# Neurospora crassa vma-1 (V-type proton ATPase catalytic subunit A)

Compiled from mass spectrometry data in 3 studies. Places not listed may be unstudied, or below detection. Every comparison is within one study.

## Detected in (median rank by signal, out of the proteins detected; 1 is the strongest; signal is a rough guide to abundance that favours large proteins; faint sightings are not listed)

- conidia: no. 68 of 3600 (1 study)
- mycelium: no. 99 of 3600 (1 study)
- cultured cells: no. 220 of 3200 (2 studies, 190 to 250)